## Mouse quadriceps muscle cytosolic fraction proteome, wild-type and Ant1-transgenic pooled [1-371 of 1486]

The cytosolic fraction of quadriceps muscle from young adult female mice was prepared by differential centrifugation, spinning out nuclei, debris and mitochondria. Wild-type mice and mice carrying an extra copy of Ant1 contributed equally to the pool. Ant1 encodes the mitochondrial ADP/ATP carrier, and overloading it stresses mitochondrial protein import and leads to muscle atrophy. Proteins were ranked by how many spectra identified them.

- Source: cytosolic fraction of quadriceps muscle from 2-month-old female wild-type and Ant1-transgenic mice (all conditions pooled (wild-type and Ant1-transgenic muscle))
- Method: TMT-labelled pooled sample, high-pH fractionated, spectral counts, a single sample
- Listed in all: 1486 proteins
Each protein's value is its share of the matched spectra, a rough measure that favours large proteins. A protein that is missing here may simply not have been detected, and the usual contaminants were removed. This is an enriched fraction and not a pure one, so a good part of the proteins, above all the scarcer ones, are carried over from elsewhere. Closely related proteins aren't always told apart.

Rank,Gene,Accession,Abundance (ppm)
1,Ckm,P07310,57000
2,Pygm,Q9WUB3,33000
3,Aldoa,P05064,28000
4,Eno3,P21550,24000
5,Pvalb,P32848,22000
6,Pkm,P52480,17000
7,Gapdh,P16858,16000
8,Atp2a1,Q8R429,15000
9,Ldha,P06151,9800
10,Pfkm,P47857,9500
11,Pgam2,O70250,9500
12,Aco2,Q99KI0,9200
13,Pgk1,P09411,7700
14,Pgm1,Q9D0F9,7000
15,Actc1,P68033,6300
16,Plec,Q9QXS1,6000
17,Tpm1,P58771,6000
18,Hspa8,P63017,5900
19,Flnc,Q8VHX6,5800
20,Ca3,P16015,5600
21,Atp5f1b,P56480,5500
22,Tpi1,P17751,5300
23,Mdh2,P08249,5300
24,Mb,P04247,5200
25,Gpi,P06745,5100
26,Ckmt2,Q6P8J7,5000
27,Myl1,P05977,5000
28,Park7,Q99LX0,4700
29,Got1,P05201,4400
30,Hsp90ab1,P11499,4300
31,Ttn,A2ASS6,4200
32,Anxa6,P14824,4200
33,Got2,P05202,3900
34,Ak1,Q9R0Y5,3900
35,Myl11,P97457,3800
36,Myom1,Q62234,3800
37,Atp5f1a,Q03265,3700
38,Hspa9,P38647,3600
39,Eno1,P17182,3500
40,Mdh1,P14152,3400
41,Adss1,P28650,3300
42,Mybpc2,Q5XKE0,3200
43,Eprs1,Q8CGC7,3000
44,Acadl,P51174,3000
45,Fh,P97807,3000
46,Vcl,Q64727,2900
47,Gstm1,P10649,2900
48,C3,P01027,2900
49,Ogdh,Q60597,2800
50,Hspa4,Q61316,2700
51,Gpd1,P13707,2700
52,Gstm2,P15626,2700
53,Ugp2,Q91ZJ5,2600
54,Uba52,P62984,2500
55,Tnnc2,P20801,2500
56,Phka1,P18826,2500
57,Gys1,Q9Z1E4,2400
58,Ywhae,P62259,2400
59,Calm2,P0DP27,2300
60,Uba1,Q02053,2300
61,Cs,Q9CZU6,2300
62,Tubb4b,P68372,2200
63,Eef2,P58252,2200
64,Cltc,Q68FD5,2200
65,Obscn,A2AAJ9,2100
66,Hk2,O08528,2100
67,Etfb,Q9DCW4,2100
68,Clip1,Q922J3,2100
69,Hspb6,Q5EBG6,2100
70,Idh2,P54071,2100
71,Hspd1,P63038,2000
72,Sucla2,Q9Z2I9,2000
73,Msn,P26041,1900
74,Ldhb,P16125,1900
75,Acaa2,Q8BWT1,1800
76,Tpm2,P58774,1800
77,Idh3a,Q9D6R2,1800
78,Tnni2,P13412,1800
79,Eef1a2,P62631,1800
80,Srl,Q7TQ48,1700
81,Dars1,Q922B2,1700
82,Pdhb,Q9D051,1700
83,Pdha1,P35486,1700
84,Padi2,Q08642,1700
85,Oxct1,Q9D0K2,1700
86,Phkb,Q7TSH2,1700
87,Sod1,P08228,1600
88,Npepps,Q11011,1600
89,Cmya5,Q70KF4,1600
90,Naca,P70670,1600
91,Serpina3k,P07759,1600
92,Fabp4,P04117,1600
93,Akr1b1,P45376,1600
94,Nme2,Q01768,1600
95,Acadm,P45952,1500
96,Dync1h1,Q9JHU4,1500
97,Tuba4a,P68368,1500
98,Dlst,Q9D2G2,1500
99,Stip1,Q60864,1500
100,Mylk2,Q8VCR8,1500
101,Myl3,P09542,1500
102,Dld,O08749,1500
103,Fasn,P19096,1400
104,Gstp1,P19157,1400
105,Ppia,P17742,1400
106,Aldh2,P47738,1400
107,Hspa5,P20029,1400
108,Ywhag,P61982,1400
109,Cryab,P23927,1400
110,Prdx1,P35700,1400
111,Sdha,Q8K2B3,1400
112,Pzp,Q61838,1400
113,Acot2,Q9QYR9,1400
114,Psmd2,Q8VDM4,1400
115,Ndrg2,Q9QYG0,1400
116,Cfl2,P45591,1400
117,Ldb3,Q9JKS4,1400
118,Myh4,Q5SX39,1400
119,Psmd1,Q3TXS7,1400
120,Ppp1r3a,Q99MR9,1400
121,Ampd1,Q3V1D3,1400
122,Pcca,Q91ZA3,1300
123,Ddb1,Q3U1J4,1300
124,Lgals1,P16045,1300
125,Etfa,Q99LC5,1300
126,Hadha,Q8BMS1,1300
127,Iars1,Q8BU30,1300
128,Ivd,Q9JHI5,1300
129,P4hb,P09103,1300
130,Pygb,Q8CI94,1300
131,Gars1,Q9CZD3,1300
132,Trim72,Q1XH17,1300
133,Anxa5,P48036,1300
134,Eef1a1,P10126,1300
135,Ywhaz,P63101,1200
136,Gdi2,Q61598,1200
137,Psmc2,P46471,1200
138,Me1,P06801,1200
139,Prep,Q9QUR6,1200
140,Aldh6a1,Q9EQ20,1200
141,Adsl,P54822,1200
142,Dlat,Q8BMF4,1200
143,Vim,P20152,1200
144,Lrpprc,Q6PB66,1200
145,Lonp1,Q8CGK3,1200
146,Pc,Q05920,1200
147,Gatd3,Q9D172,1200
148,Vdac1,Q60932,1200
149,Psmd3,P14685,1200
150,Eci1,P42125,1200
151,Cat,P24270,1100
152,Rdx,P26043,1100
153,Eef1g,Q9D8N0,1100
154,Cand2,Q6ZQ73,1100
155,Wdr1,O88342,1100
156,Slc25a4,P48962,1100
157,Lars1,Q8BMJ2,1100
158,Sod2,P09671,1100
159,Vars1,Q9Z1Q9,1100
160,Fabp3,P11404,1100
161,Atic,Q9CWJ9,1100
162,Hpx,Q91X72,1100
163,Psma1,Q9R1P4,1100
164,Lum,P51885,1000
165,Pdia3,P27773,1000
166,Hsp90b1,P08113,1000
167,Atp1a2,Q6PIE5,1000
168,Phkg1,P07934,1000
169,Hadh,Q61425,1000
170,Aars1,Q8BGQ7,1000
171,Serpinb6,Q60854,1000
172,Yars1,Q91WQ3,1000
173,Ech1,O35459,1000
174,Dmd,P11531,1000
175,Serpina1d,Q00897,1000
176,Usp5,P56399,990
177,Oplah,Q8K010,990
178,Psma7,Q9Z2U0,990
179,Bin1,O08539,990
180,Fhl1,P97447,990
181,Hspb1,P14602,990
182,Fbp2,P70695,990
183,Gyg1,Q9R062,990
184,Acsl1,P41216,970
185,Ces1c,P23953,970
186,Aldh4a1,Q8CHT0,970
187,Psma4,Q9R1P0,970
188,Psma6,Q9QUM9,970
189,Acyp2,P56375,950
190,Echs1,Q8BH95,950
191,Hsp90aa1,P07901,950
192,Apoa1,Q00623,920
193,Mug1,P28665,920
194,Pfn1,P62962,920
195,Lta4h,P24527,920
196,Txlnb,Q8VBT1,920
197,Psmc3,O88685,900
198,Calr,P14211,900
199,Psmc5,P62196,900
200,Rnh1,Q91VI7,900
201,Ppp2ca,P63330,900
202,Dpp3,Q99KK7,880
203,Apeh,Q8R146,880
204,Tars1,Q9D0R2,880
205,Hibch,Q8QZS1,880
206,Clybl,Q8R4N0,880
207,Hadhb,Q99JY0,880
208,Ppp2r1a,Q76MZ3,880
209,Myl2,P51667,860
210,Psmd6,Q99JI4,860
211,Ryr1,E9PZQ0,860
212,Tpp2,Q64514,860
213,Arhgdia,Q99PT1,860
214,Unc45b,Q8CGY6,860
215,Usp9x,P70398,860
216,Cdh13,Q9WTR5,860
217,Nsfl1c,Q9CZ44,860
218,Map4,P27546,840
219,Pebp1,P70296,840
220,Lap3,Q9CPY7,840
221,Cct8,P42932,840
222,Anxa2,P07356,840
223,Tufm,Q8BFR5,840
224,Pccb,Q99MN9,840
225,Anxa3,O35639,840
226,Ckb,Q04447,840
227,Kars1,Q99MN1,840
228,Dnpep,Q9Z2W0,840
229,Psma5,Q9Z2U1,840
230,Adh5,P28474,820
231,Ola1,Q9CZ30,820
232,Sdhb,Q9CQA3,820
233,Sh3bgr,Q9WUZ7,820
234,Psmc6,P62334,820
235,Gdi1,P50396,820
236,Selenbp1,P17563,800
237,Tln1,P26039,800
238,Ubr4,A2AN08,800
239,Glud1,P26443,800
240,Crat,P47934,800
241,Hars1,Q61035,780
242,Acads,Q07417,780
243,Acss1,Q99NB1,780
244,St13,Q99L47,780
245,Suclg1,Q9WUM5,780
246,Nars1,Q8BP47,780
247,Hsph1,Q61699,780
248,Taldo1,Q93092,780
249,Gstm5,P48774,760
250,Hdgf,P51859,760
251,Eef1d,P57776,760
252,Psma3,O70435,760
253,Cast,P51125,760
254,Sars1,P26638,740
255,Rars1,Q9D0I9,740
256,Idh1,O88844,740
257,Vcp,Q01853,740
258,Acat1,Q8QZT1,740
259,Uqcrc1,Q9CZ13,740
260,Suclg2,Q9Z2I8,740
261,Prdx6,O08709,720
262,Prkar2a,P12367,720
263,Ipo5,Q8BKC5,720
264,Gps1,Q99LD4,720
265,Gbe1,Q9D6Y9,720
266,Smyd1,P97443,720
267,Lmcd1,Q8VEE1,720
268,Qars1,Q8BML9,720
269,Dctn1,O08788,720
270,Prdx2,Q61171,700
271,Klhl41,A2AUC9,700
272,Psmc1,P62192,700
273,Spr,Q64105,700
274,Ppp3ca,P63328,680
275,Mybpc3,O70468,680
276,Tkt,P40142,680
277,Eif4a2,P10630,680
278,Ahcy,P50247,680
279,Cse1l,Q9ERK4,680
280,Anxa11,P97384,660
281,Psmc4,P54775,660
282,Ktn1,Q61595,660
283,Ndufs1,Q91VD9,660
284,Psmb5,O55234,660
285,Dpysl2,O08553,660
286,Cul5,Q9D5V5,660
287,Ndufv1,Q91YT0,660
288,Dnm1l,Q8K1M6,660
289,Acox1,Q9R0H0,660
290,Hspe1,Q64433,660
291,Nampt,Q99KQ4,640
292,Psat1,Q99K85,640
293,Me3,Q8BMF3,640
294,Eif3a,P23116,640
295,Kpnb1,P70168,640
296,Huwe1,Q7TMY8,640
297,Ctsb,P10605,640
298,Gsto1,O09131,640
299,Trap1,Q9CQN1,640
300,Carnmt1,Q80UY1,620
301,Txnrd1,Q9JMH6,620
302,Nt5c3a,Q9D020,620
303,Nipsnap2,O55126,620
304,Gfm1,Q8K0D5,620
305,Eef1b,O70251,620
306,Tpt1,P63028,620
307,Gart,Q64737,620
308,Dctn2,Q99KJ8,620
309,Apoa4,P06728,600
310,Hmgn5,Q9JL35,600
311,Vdac3,Q60931,600
312,Prdx3,P20108,600
313,Glod4,Q9CPV4,600
314,Psmd11,Q8BG32,600
315,Tcp1,P11983,600
316,Psmd12,Q9D8W5,600
317,Uqcrc2,Q9DB77,600
318,Ahsg,P29699,600
319,Mpi,Q924M7,600
320,Cycs,P62897,580
321,Gmpr,Q9DCZ1,580
322,Glul,P15105,580
323,Eml2,Q7TNG5,580
324,Psmd13,Q9WVJ2,580
325,Prdx5,P99029,580
326,Psmb1,O09061,580
327,Mapk12,O08911,580
328,Atp5f1d,Q9D3D9,580
329,Cdv3,Q4VAA2,580
330,Cct5,P80316,580
331,Tars3,Q8BLY2,580
332,Ppa1,Q9D819,580
333,Osbp,Q3B7Z2,580
334,Blmh,Q8R016,550
335,Nit2,Q9JHW2,550
336,Capn1,O35350,550
337,Aldh7a1,Q9DBF1,550
338,Casq1,O09165,550
339,Macrod1,Q922B1,550
340,Mybph,P70402,550
341,Thop1,Q8C1A5,550
342,Cct4,P80315,550
343,Clic4,Q9QYB1,550
344,Kera,O35367,550
345,Eif4b,Q8BGD9,550
346,Cp,Q61147,530
347,Cars1,Q9ER72,530
348,Sptan1,P16546,530
349,Cluh,Q5SW19,530
350,Cmbl,Q8R1G2,530
351,Scrn3,Q3TMH2,530
352,Gsr,P47791,530
353,Cavin1,O54724,530
354,Eif3b,Q8JZQ9,530
355,Nap1l4,Q78ZA7,530
356,Nedd4,P46935,510
357,Pdlim3,O70209,510
358,Ppp1ca,P62137,510
359,Atp2a2,O55143,510
360,Cct2,P80314,510
361,Ppp1r7,Q3UM45,510
362,Uso1,Q9Z1Z0,510
363,Ide,Q9JHR7,510
364,Pgd,Q9DCD0,510
365,Cltb,Q6IRU5,510
366,Txnl1,Q8CDN6,510
367,Atp5pb,Q9CQQ7,490
368,Ca2,P00920,490
369,Akr1a1,Q9JII6,490
370,Kng1,O08677,490
371,Aco1,P28271,490

Creatine kinase, glycogen phosphorylase, parvalbumin and glycolytic enzymes such as aldolase A, beta-enolase and pyruvate kinase lead the list, as expected for the cytosol of a fast-twitch muscle. Mitochondrial matrix and ATP synthase proteins are also abundant, so the fraction is not free of mitochondrial material; in the transgenic animals some of this may be unimported protein retained in the cytosol.